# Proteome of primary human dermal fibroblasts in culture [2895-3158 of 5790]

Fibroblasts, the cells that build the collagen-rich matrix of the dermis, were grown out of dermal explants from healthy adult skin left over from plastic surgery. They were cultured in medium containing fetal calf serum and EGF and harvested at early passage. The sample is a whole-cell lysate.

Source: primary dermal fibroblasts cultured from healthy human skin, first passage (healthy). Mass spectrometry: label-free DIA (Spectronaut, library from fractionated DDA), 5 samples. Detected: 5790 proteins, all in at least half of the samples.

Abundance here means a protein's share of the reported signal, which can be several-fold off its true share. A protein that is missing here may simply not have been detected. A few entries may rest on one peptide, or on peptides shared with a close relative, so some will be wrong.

2895. CD47	37 ppm
2896. ZFYVE26	37 ppm, detected in 4 of 5
2897. PAXX	37 ppm
2898. APOBEC3C	37 ppm, detected in 4 of 5
2899. MTA1	37 ppm
2900. MMS19	37 ppm
2901. ACOT13	37 ppm
2902. GNAQ	37 ppm
2903. ALG5	37 ppm
2904. SRRT	37 ppm
2905. BAIAP2	37 ppm
2906. HLA-DMB	37 ppm, detected in 3 of 5
2907. POLR2M	37 ppm
2908. MICOS10	37 ppm
2909. NDUFS5	37 ppm
2910. FAM91A1	37 ppm
2911. BPGM	37 ppm
2912. CYTH3	37 ppm
2913. RABEPK	37 ppm
2914. NT5C3A	37 ppm
2915. NDUFC2	37 ppm
2916. GOLGA5	37 ppm
2917. TIMM22	37 ppm, detected in 4 of 5
2918. DKK3	37 ppm
2919. SMC4	37 ppm
2920. ABCF3	37 ppm
2921. CDCP1	37 ppm
2922. TFAM	37 ppm
2923. SETDB1	37 ppm
2924. AMPH	37 ppm
2925. DNAJC17	37 ppm
2926. SNX24	37 ppm, detected in 4 of 5
2927. MFAP1	37 ppm
2928. ILKAP	37 ppm
2929. PAK4	37 ppm
2930. QPRT	37 ppm
2931. EXOSC10	37 ppm
2932. HTATIP2	37 ppm, detected in 4 of 5
2933. TMEM104	37 ppm
2934. EXOSC2	37 ppm
2935. RMDN1	37 ppm
2936. SYNC	37 ppm
2937. C4A	37 ppm
2938. KIFBP	37 ppm
2939. MRPS18A	37 ppm
2940. TACO1	37 ppm
2941. MRPL10	37 ppm, detected in 4 of 5
2942. VRK1	37 ppm
2943. MAFF	37 ppm, detected in 3 of 5
2944. BLOC1S1	36 ppm
2945. GSTM3	36 ppm
2946. SCAMP1	36 ppm
2947. NOL9	36 ppm
2948. RAB8B	36 ppm
2949. KLC2	36 ppm
2950. DNAJC11	36 ppm
2951. NOTCH3	36 ppm
2952. LANCL2	36 ppm
2953. USP8	36 ppm
2954. CYB5R2	36 ppm
2955. CASP7	36 ppm
2956. PUS1	36 ppm
2957. RBM26	36 ppm
2958. BRIX1	36 ppm
2959. ARHGAP35	36 ppm
2960. ZCCHC8	36 ppm
2961. SEL1L	36 ppm
2962. PTDSS1	36 ppm
2963. MRPS25	36 ppm
2964. EXTL2	36 ppm
2965. MRI1	36 ppm
2966. GALNT5	36 ppm
2967. B3GLCT	36 ppm
2968. ARFGAP2	36 ppm
2969. ARHGAP29	36 ppm
2970. STAT6	36 ppm
2971. CRAT	36 ppm
2972. LLGL1	36 ppm
2973. VPS18	36 ppm
2974. SETD3	36 ppm
2975. SOAT1	36 ppm
2976. CST3	36 ppm
2977. QNG1	36 ppm
2978. MAP4K4	36 ppm
2979. DDAH2	36 ppm
2980. H2AC20/H2AC18	36 ppm, detected in 4 of 5
2981. HMBS	36 ppm
2982. MTMR6	36 ppm
2983. NUP160	36 ppm
2984. IGFBP4	36 ppm
2985. NCK1	36 ppm
2986. TBC1D17	36 ppm
2987. PPP3R1	36 ppm
2988. REPS1	36 ppm
2989. RAP2C	36 ppm
2990. TRAPPC2L	36 ppm
2991. UBASH3B	36 ppm
2992. BOP1	36 ppm
2993. LRRC57	36 ppm
2994. COA4	36 ppm
2995. GFM1	36 ppm
2996. GPHN	35 ppm
2997. SERINC1	35 ppm
2998. FAM177A1	35 ppm
2999. UTP4	35 ppm
3000. DPY19L1	35 ppm
3001. NELFB	35 ppm
3002. ATG101	35 ppm, detected in 4 of 5
3003. SLC25A12	35 ppm
3004. PELO	35 ppm
3005. SMPD1	35 ppm
3006. SELENOO	35 ppm
3007. XPC	35 ppm
3008. UNC119B	35 ppm
3009. CD68	35 ppm
3010. COA3	35 ppm
3011. NXF1	35 ppm
3012. HIF1AN	35 ppm
3013. CDC27	35 ppm
3014. FHL3	35 ppm
3015. GNB4	35 ppm
3016. FAM20B	35 ppm
3017. DHRS7B	35 ppm
3018. PITHD1	35 ppm
3019. NT5C	35 ppm
3020. PRKACB	35 ppm
3021. TRMT61A	35 ppm
3022. MUC5B	35 ppm, detected in 3 of 5
3023. TIMM8B	35 ppm
3024. FAM162A	35 ppm
3025. PDK1	35 ppm
3026. MT-ND3	35 ppm
3027. GNA13	35 ppm
3028. AVEN	35 ppm
3029. LSG1	35 ppm
3030. NEDD4	35 ppm
3031. GTF2F1	35 ppm
3032. COMMD10	35 ppm
3033. CREG1	35 ppm
3034. POLR2B	35 ppm
3035. GLIPR1	35 ppm
3036. A0A096LPI6	35 ppm
3037. NFYC	35 ppm
3038. RING1	35 ppm
3039. THOC1	35 ppm
3040. NAPA	35 ppm
3041. ARMT1	35 ppm
3042. SLC1A4	35 ppm, detected in 4 of 5
3043. RBM6	35 ppm
3044. TYMP	35 ppm
3045. RP2	35 ppm
3046. TWSG1	35 ppm
3047. ABHD14B	35 ppm
3048. NMT2	35 ppm
3049. HOMER3	35 ppm
3050. PTGR3	35 ppm
3051. SELENOK	35 ppm
3052. TMED3	35 ppm
3053. PDE12	35 ppm
3054. SAMHD1	35 ppm
3055. NUP37	35 ppm
3056. EMC2	34 ppm
3057. BASP1	34 ppm
3058. PEX14	34 ppm
3059. TOM1L2	34 ppm
3060. EXOSC8	34 ppm
3061. UBXN7	34 ppm
3062. TOP2A	34 ppm
3063. KGD4	34 ppm
3064. CCDC22	34 ppm
3065. NUP50	34 ppm
3066. DARS2	34 ppm
3067. ITPR3	34 ppm
3068. GNL2	34 ppm
3069. JAGN1	34 ppm
3070. LOC102724159	34 ppm
3071. DLGAP4	34 ppm
3072. ATP6V1C1	34 ppm
3073. MME	34 ppm
3074. TGFB1	34 ppm
3075. NCAPH	34 ppm
3076. NIFK	34 ppm
3077. SKIC2	34 ppm
3078. SART1	34 ppm
3079. TBCE	34 ppm
3080. ARMC9	34 ppm
3081. TES	34 ppm
3082. NUP98	34 ppm
3083. CLTCL1	34 ppm
3084. FILIP1L	34 ppm
3085. CASP4	34 ppm
3086. MSRA	34 ppm
3087. ELP1	34 ppm
3088. TBCEL	34 ppm
3089. GTPBP4	34 ppm
3090. YES1	34 ppm
3091. EXOSC5	34 ppm
3092. GTF2E1	34 ppm
3093. RTL8C	34 ppm
3094. PLRG1	34 ppm
3095. RASA3	34 ppm
3096. POTEF	34 ppm
3097. MIPEP	34 ppm
3098. CD2AP	34 ppm
3099. TOR1AIP2	34 ppm
3100. VAMP7	34 ppm
3101. TRNT1	34 ppm
3102. MECR	34 ppm
3103. UTP18	34 ppm
3104. SORD	34 ppm
3105. BPHL	34 ppm
3106. AP2S1	34 ppm
3107. DNAJC1	34 ppm
3108. UBLCP1	34 ppm
3109. GLA	34 ppm
3110. CCZ1B/CCZ1	34 ppm
3111. SHOC2	34 ppm
3112. RAB38	34 ppm, detected in 4 of 5
3113. BCAT2	34 ppm
3114. SS18	34 ppm
3115. CYGB	34 ppm
3116. PPA2	34 ppm
3117. ZNF593	34 ppm
3118. NARS	34 ppm
3119. ACP2	34 ppm
3120. ANKLE2	33 ppm
3121. DIAPH2	33 ppm
3122. SON	33 ppm
3123. ECM1	33 ppm
3124. DDX19A	33 ppm
3125. MMUT	33 ppm
3126. RPS6KB1	33 ppm
3127. NRF1	33 ppm
3128. SENP3	33 ppm
3129. CRELD2	33 ppm
3130. IRF2BPL	33 ppm
3131. SRC	33 ppm
3132. EPHA2	33 ppm
3133. ABI2	33 ppm
3134. HSP90AA4P	33 ppm
3135. STRN3	33 ppm
3136. PPP1R18	33 ppm
3137. MTFR1L	33 ppm
3138. MICALL1	33 ppm
3139. TRIP6	33 ppm
3140. ARMCX2	33 ppm
3141. ASCC2	33 ppm
3142. APIP	33 ppm
3143. SURF6	33 ppm
3144. TIMM44	33 ppm
3145. ALG1	33 ppm
3146. STXBP3	33 ppm
3147. TBL1XR1	33 ppm
3148. DNAJA4	33 ppm
3149. YAP1	33 ppm
3150. DHX16	33 ppm
3151. ACP5	33 ppm, detected in 4 of 5
3152. MRPL42	33 ppm
3153. ADO	33 ppm
3154. RFC2	33 ppm
3155. ZC3H4	33 ppm
3156. UBA5	33 ppm
3157. MPRIP	33 ppm
3158. EXOC5	33 ppm